## Chlorocebus sabaeus Pre-mRNA-splicing factor ISY1 homolog (ISY1) [A0A0D9R8T9]

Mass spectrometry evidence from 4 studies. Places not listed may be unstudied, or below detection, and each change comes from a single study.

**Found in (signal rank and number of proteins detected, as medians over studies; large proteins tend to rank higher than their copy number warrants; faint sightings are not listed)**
  Vero E6 cells — rank 1100 of 5100 (2 studies, 960 to 1200)
  Vero E6 cells (Chlorocebus sabaeus with Severe acute respiratory syndrome coronavirus 2) — rank 1100 of 4400 (3 studies, 1000 to 3000)
  COS-7 cells — rank 4200 of 7900 (1 study)